Title: Vajk3, HL02234p in Drosophila melanogaster

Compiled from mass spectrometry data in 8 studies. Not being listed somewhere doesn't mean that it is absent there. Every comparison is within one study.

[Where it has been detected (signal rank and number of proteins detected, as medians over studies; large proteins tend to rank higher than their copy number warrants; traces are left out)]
head | no. 200 of 5300 (3 studies, 130 to 1300)
female reproductive tract | no. 190 of 1700 (1 study)
flight muscle | no. 740 of 2200 (1 study)
larva | no. 1200 of 5100 (2 studies, 310 to 2000)
prepupa | no. 1500 of 6900 (1 study)

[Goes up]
Lsp2 RNAi vs lacZ RNAi control [adult female Drosophila melanogaster at day 4]: 1.8x (n=6)

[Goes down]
salm knockdown vs wild type [indirect flight muscles of adult Drosophila melanogaster]: 2.7x (n=2)